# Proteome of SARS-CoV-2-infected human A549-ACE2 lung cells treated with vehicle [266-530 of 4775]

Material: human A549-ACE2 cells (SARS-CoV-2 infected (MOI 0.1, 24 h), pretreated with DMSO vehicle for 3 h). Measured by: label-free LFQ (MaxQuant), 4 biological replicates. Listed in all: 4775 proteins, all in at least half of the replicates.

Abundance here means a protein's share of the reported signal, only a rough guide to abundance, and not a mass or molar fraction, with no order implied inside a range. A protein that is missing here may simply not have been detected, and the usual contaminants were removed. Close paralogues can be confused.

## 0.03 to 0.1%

| gene name | name |
| --- | --- |
| ACADVL | Very long-chain specific acyl-CoA dehydrogenase, mitochondrial |
| ACAT1 | Acetyl-CoA acetyltransferase, mitochondrial |
| ACO2 | Aconitate hydratase, mitochondrial |
| ACTR3 | Actin-related protein 3 |
| ADSS2 | Adenylosuccinate synthetase isozyme 2 |
| AHSA1 | Activator of 90 kDa heat shock protein ATPase homolog 1 |
| AKR1A1 | Aldo-keto reductase family 1 member A1 |
| AKR1C2 | Aldo-keto reductase family 1 member C2 |
| ALCAM | CD166 antigen |
| ALDOC | Fructose-bisphosphate aldolase C |
| ANP32A | Acidic leucine-rich nuclear phosphoprotein 32 family member A |
| ANXA3 | Annexin A3 |
| ANXA7 | Annexin A7 |
| AP2B1 | AP-2 complex subunit beta |
| APRT | Adenine phosphoribosyltransferase |
| ARF1 | ADP-ribosylation factor 1 |
| ARHGDIA | Rho GDP-dissociation inhibitor 1 |
| ATP1A1 | Sodium/potassium-transporting ATPase subunit alpha-1 |
| BANF1 | Barrier-to-autointegration factor |
| BCAP31 | B-cell receptor-associated protein 31 |
| BLVRA | Biliverdin reductase A |
| CACYBP | Calcyclin-binding protein |
| CAD | Multifunctional protein CAD |
| CALU | Calumenin |
| CAND1 | Cullin-associated NEDD8-dissociated protein 1 |
| CAPN2 | Calpain-2 catalytic subunit |
| CAPNS1 | Calpain small subunit 1 |
| CAPRIN1 | Caprin-1 |
| CAPZB | F-actin-capping protein subunit beta |
| CAVIN1 | Caveolae-associated protein 1 |
| CBX3 | Chromobox protein homolog 3 |
| CCAR2 | Cell cycle and apoptosis regulator protein 2 |
| CD44 | CD44 antigen |
| CDC42 | Cell division control protein 42 homolog |
| CKAP4 | Cytoskeleton-associated protein 4 |
| COPA | Coatomer subunit alpha |
| COPG1 | Coatomer subunit gamma-1 |
| CORO1C | Coronin-1C |
| CPLX2 | Complexin-2 |
| CPS1 | Carbamoyl-phosphate synthase [ammonia], mitochondrial |
| CRYZ | Quinone oxidoreductase |
| CS | Citrate synthase, mitochondrial |
| CSRP1 | Cysteine and glycine-rich protein 1 |
| CTNNA1 | Catenin alpha-1 |
| CTSD | Cathepsin D |
| DDB1 | DNA damage-binding protein 1 |
| DDX1 | ATP-dependent RNA helicase DDX1 |
| DDX17 | Probable ATP-dependent RNA helicase DDX17 |
| DDX39B | Spliceosome RNA helicase DDX39B |
| DHX15 | ATP-dependent RNA helicase DHX15 |
| DLST | Dihydrolipoyllysine-residue succinyltransferase component of 2-oxoglutarate dehydrogenase complex, mitochondrial |
| DNAJA1 | DnaJ homolog subfamily A member 1 |
| DNAJA2 | DnaJ homolog subfamily A member 2 |
| DPP3 | Dipeptidyl peptidase 3 |
| DSG2 | Desmoglein-2 |
| DSP | Desmoplakin |
| DST | Dystonin |
| DUT | Deoxyuridine 5'-triphosphate nucleotidohydrolase, mitochondrial |
| ECH1 | Delta(3,5)-Delta(2,4)-dienoyl-CoA isomerase, mitochondrial |
| ECHS1 | Enoyl-CoA hydratase, mitochondrial |
| EEF1B2 | Elongation factor 1-beta |
| EIF2S1 | Eukaryotic translation initiation factor 2 subunit 1 |
| EIF2S2 | Eukaryotic translation initiation factor 2 subunit 2 |
| EIF2S3/EIF2S3B | Eukaryotic translation initiation factor 2 subunit 3 |
| EIF3A | Eukaryotic translation initiation factor 3 subunit A |
| EIF3B | Eukaryotic translation initiation factor 3 subunit B |
| EIF3F | Eukaryotic translation initiation factor 3 subunit F |
| EIF4B | Eukaryotic translation initiation factor 4B |
| EIF4H | Eukaryotic translation initiation factor 4H |
| EIF6 | Eukaryotic translation initiation factor 6 |
| EPHX1 | Epoxide hydrolase 1 |
| ERP29 | Endoplasmic reticulum resident protein 29 |
| ETFB | Electron transfer flavoprotein subunit beta |
| FABP5 | Fatty acid-binding protein 5 |
| FDPS | Farnesyl pyrophosphate synthase |
| FH | Fumarate hydratase, mitochondrial |
| FKBP1A | Peptidyl-prolyl cis-trans isomerase FKBP1A |
| FUBP1 | Far upstream element-binding protein 1 |
| G3BP1 | Ras GTPase-activating protein-binding protein 1 |
| GARS1 | Glycine--tRNA ligase |
| GCLM | Glutamate--cysteine ligase regulatory subunit |
| GLUD1 | Glutamate dehydrogenase 1, mitochondrial |
| GMPS | GMP synthase [glutamine-hydrolyzing] |
| GNB1 | Guanine nucleotide-binding protein G(I)/G(S)/G(T) subunit beta-1 |
| GNL3 | Guanine nucleotide-binding protein-like 3 |
| GOT1 | Aspartate aminotransferase, cytoplasmic |
| GSPT1 | Eukaryotic peptide chain release factor GTP-binding subunit ERF3A |
| GSTO1 | Glutathione S-transferase omega-1 |
| HADHB | Trifunctional enzyme subunit beta, mitochondrial |
| HDLBP | Vigilin |
| HINT1 | Adenosine 5'-monophosphoramidase HINT1 |
| HMGA1 | High mobility group protein HMG-I/HMG-Y |
| HMGB1/HMGB1P1 | High mobility group protein B1 |
| HMGCS1 | Hydroxymethylglutaryl-CoA synthase, cytoplasmic |
| HMOX1 | Heme oxygenase 1 |
| HNRNPA3 | Heterogeneous nuclear ribonucleoprotein A3 |
| HNRNPAB | Heterogeneous nuclear ribonucleoprotein A/B |
| HNRNPDL | Heterogeneous nuclear ribonucleoprotein D-like |
| HNRNPF | Heterogeneous nuclear ribonucleoprotein F |
| HNRNPH3 | Heterogeneous nuclear ribonucleoprotein H3 |
| HNRNPR | Heterogeneous nuclear ribonucleoprotein R |
| HNRNPUL2 | Heterogeneous nuclear ribonucleoprotein U-like protein 2 |
| HSD17B10 | 3-hydroxyacyl-CoA dehydrogenase type-2 |
| HSD17B4 | Peroxisomal multifunctional enzyme type 2 |
| HUWE1 | E3 ubiquitin-protein ligase HUWE1 |
| HYOU1 | Hypoxia up-regulated protein 1 |
| IARS1 | Isoleucine--tRNA ligase, cytoplasmic |
| ILF2 | Interleukin enhancer-binding factor 2 |
| IMPDH2 | Inosine-5'-monophosphate dehydrogenase 2 |
| IPO5 | Importin-5 |
| IPO7 | Importin-7 |
| KARS1 | Lysine--tRNA ligase |
| KIF5B | Kinesin-1 heavy chain |
| KPNA2 | Importin subunit alpha-1 |
| KTN1 | Kinectin |
| LARS1 | Leucine--tRNA ligase, cytoplasmic |
| LRRC59 | Leucine-rich repeat-containing protein 59 |
| LTA4H | Leukotriene A-4 hydrolase |
| MAP4 | Microtubule-associated protein 4 |
| MAPRE1 | Microtubule-associated protein RP/EB family member 1 |
| MARCKS | Myristoylated alanine-rich C-kinase substrate |
| MAT2A | S-adenosylmethionine synthase isoform type-2 |
| MCM3 | DNA replication licensing factor MCM3 |
| MCM6 | DNA replication licensing factor MCM6 |
| MCM7 | DNA replication licensing factor MCM7 |
| MIF | Macrophage migration inhibitory factor |
| MKI67 | Proliferation marker protein Ki-67 |
| MYL6 | Myosin light polypeptide 6 |
| MYO1C | Unconventional myosin-Ic |
| NACA | Nascent polypeptide-associated complex subunit alpha |
| NAMPT | Nicotinamide phosphoribosyltransferase |
| NAP1L1 | Nucleosome assembly protein 1-like 1 |
| NASP | Nuclear autoantigenic sperm protein |
| NNMT | Nicotinamide N-methyltransferase |
| NPEPPS | Puromycin-sensitive aminopeptidase |
| NSFL1C | NSFL1 cofactor p47 |
| NUDC | Nuclear migration protein nudC |
| NUMA1 | Nuclear mitotic apparatus protein 1 |
| PAICS | Bifunctional phosphoribosylaminoimidazole carboxylase/phosphoribosylaminoimidazole succinocarboxamide synthetase |
| PARP1 | Poly [ADP-ribose] polymerase 1 |
| PDLIM1 | PDZ and LIM domain protein 1 |
| PDLIM5 | PDZ and LIM domain protein 5 |
| PDXK | Pyridoxal kinase |
| PEBP1 | Phosphatidylethanolamine-binding protein 1 |
| PFAS | Phosphoribosylformylglycinamidine synthase |
| PFKP | ATP-dependent 6-phosphofructokinase, platelet type |
| PLA2G4A | Cytosolic phospholipase A2 |
| PLIN3 | Perilipin-3 |
| POGLUT1 | Protein O-glucosyltransferase 1 |
| POR | NADPH--cytochrome P450 reductase |
| PPA1 | Inorganic pyrophosphatase |
| PRDX3 | Thioredoxin-dependent peroxide reductase, mitochondrial |
| PRKCSH | Glucosidase 2 subunit beta |
| PRPF8 | Pre-mRNA-processing-splicing factor 8 |
| PSAP | Prosaposin |
| PSAT1 | Phosphoserine aminotransferase |
| PSMA1 | Proteasome subunit alpha type-1 |
| PSMA2 | Proteasome subunit alpha type-2 |
| PSMA3 | Proteasome subunit alpha type-3 |
| PSMA5 | Proteasome subunit alpha type-5 |
| PSMA6 | Proteasome subunit alpha type-6 |
| PSMA7 | Proteasome subunit alpha type-7 |
| PSMB5 | Proteasome subunit beta type-5 |
| PSMC1 | 26S proteasome regulatory subunit 4 |
| PSMC2 | 26S proteasome regulatory subunit 7 |
| PSMC3 | 26S proteasome regulatory subunit 6A |
| PSMC4 | 26S proteasome regulatory subunit 6B |
| PSMC5 | 26S proteasome regulatory subunit 8 |
| PSMC6 | 26S proteasome regulatory subunit 10B |
| PSMD1 | 26S proteasome non-ATPase regulatory subunit 1 |
| PSMD11 | 26S proteasome non-ATPase regulatory subunit 11 |
| PSMD2 | 26S proteasome non-ATPase regulatory subunit 2 |
| PSME1 | Proteasome activator complex subunit 1 |
| PTMS | Parathymosin |
| RAB10 | Ras-related protein Rab-10 |
| RAB11B | Ras-related protein Rab-11B |
| RAB5C | Ras-related protein Rab-5C |
| RAB7A | Ras-related protein Rab-7a |
| RAD23B | UV excision repair protein RAD23 homolog B |
| RANBP2 | E3 SUMO-protein ligase RanBP2 |
| RAP1B/RAP1BL | Ras-related protein Rap-1b |
| RARS1 | Arginine--tRNA ligase, cytoplasmic |
| RCN1 | Reticulocalbin-1 |
| RDX | Radixin |
| RHOA | Transforming protein RhoA |
| RNPEP | Aminopeptidase B |
| RPL10 | Large ribosomal subunit protein uL16 |
| RPL14 | Large ribosomal subunit protein eL14 |
| RPL15 | Large ribosomal subunit protein eL15 |
| RPL22 | Large ribosomal subunit protein eL22 |
| RPL23A | Large ribosomal subunit protein uL23 |
| RPL24 | Large ribosomal subunit protein eL24 |
| RPL26 | Large ribosomal subunit protein uL24 |
| RPL27A | Large ribosomal subunit protein uL15 |
| RPL28 | Large ribosomal subunit protein eL28 |
| RPL31 | Large ribosomal subunit protein eL31 |
| RPL34 | Large ribosomal subunit protein eL34 |
| RPL5 | Large ribosomal subunit protein uL18 |
| RPL7 | Large ribosomal subunit protein uL30 |
| RPL9 | Large ribosomal subunit protein uL6 |
| RPN1 | Dolichyl-diphosphooligosaccharide--protein glycosyltransferase subunit 1 |
| RPS10/RPS10P5 | Small ribosomal subunit protein eS10 |
| RPS11 | Small ribosomal subunit protein uS17 |
| RPS12 | Small ribosomal subunit protein eS12 |
| RPS15A | Small ribosomal subunit protein uS8 |
| RPS16 | Small ribosomal subunit protein uS9 |
| RPS17 | Small ribosomal subunit protein eS17 |
| RPS20 | Small ribosomal subunit protein uS10 |
| RPS21 | Small ribosomal subunit protein eS21 |
| RPS27 | Small ribosomal subunit protein eS27 |
| RPS7 | Small ribosomal subunit protein eS7 |
| RPS9 | Small ribosomal subunit protein uS4 |
| RRP12 | RRP12-like protein |
| RSL1D1 | Ribosomal L1 domain-containing protein 1 |
| RTN4 | Reticulon-4 |
| RUVBL1 | RuvB-like 1 |
| RUVBL2 | RuvB-like 2 |
| SDHA | Succinate dehydrogenase [ubiquinone] flavoprotein subunit, mitochondrial |
| SEPTIN9 | Septin-9 |
| SERPINB1 | Leukocyte elastase inhibitor |
| SF3A1 | Splicing factor 3A subunit 1 |
| SF3B1 | Splicing factor 3B subunit 1 |
| SF3B3 | Splicing factor 3B subunit 3 |
| SHMT2 | Serine hydroxymethyltransferase, mitochondrial |
| SLC25A3 | Solute carrier family 25 member 3 |
| SLC7A5 | Large neutral amino acids transporter small subunit 1 |
| SNRPD2 | Small nuclear ribonucleoprotein Sm D2 |
| SOD1 | Superoxide dismutase [Cu-Zn] |
| SRRM2 | Serine/arginine repetitive matrix protein 2 |
| SRSF1 | Serine/arginine-rich splicing factor 1 |
| SRSF3 | Serine/arginine-rich splicing factor 3 |
| SRSF6 | Serine/arginine-rich splicing factor 6 |
| SSB | Lupus La protein |
| STOML2 | Stomatin-like protein 2, mitochondrial |
| STRAP | Serine-threonine kinase receptor-associated protein |
| SUCLG2 | Succinate--CoA ligase [GDP-forming] subunit beta, mitochondrial |
| SUMO2/SUMO4 | Small ubiquitin-related modifier 2 |
| SUPT16H | FACT complex subunit SPT16 |
| TAF15 | TATA-binding protein-associated factor 2N |
| TCOF1 | Treacle protein |
| TFRC | Transferrin receptor protein 1 |
| THRAP3 | Thyroid hormone receptor-associated protein 3 |
| TJP1 | Tight junction protein 1 |
| TMPO | Lamina-associated polypeptide 2, isoform alpha |
| TMSB10 | Thymosin beta-10 |
| TNPO1 | Transportin-1 |
| TNS3 | Tensin-3 |
| TPD52 | Tumor protein D52 |
| TPD52L2 | Tumor protein D54 |
| TPM1 | Tropomyosin alpha-1 chain |
| TPR | Nucleoprotein TPR |
| TRAP1 | Heat shock protein 75 kDa, mitochondrial |
| TUBB3 | Tubulin beta-3 chain |
| TXNDC5 | Thioredoxin domain-containing protein 5 |
| TXNL1 | Thioredoxin-like protein 1 |
| U2AF2 | Splicing factor U2AF 65 kDa subunit |
| UGP2 | UTP--glucose-1-phosphate uridylyltransferase |
| UQCRC1 | Cytochrome b-c1 complex subunit 1, mitochondrial |
| UQCRC2 | Cytochrome b-c1 complex subunit 2, mitochondrial |
| USP5 | Ubiquitin carboxyl-terminal hydrolase 5 |
| VPS35 | Vacuolar protein sorting-associated protein 35 |
| WDR1 | WD repeat-containing protein 1 |
| XPO1 | Exportin-1 |
| XRCC5 | X-ray repair cross-complementing protein 5 |
| YARS1 | Tyrosine--tRNA ligase, cytoplasmic |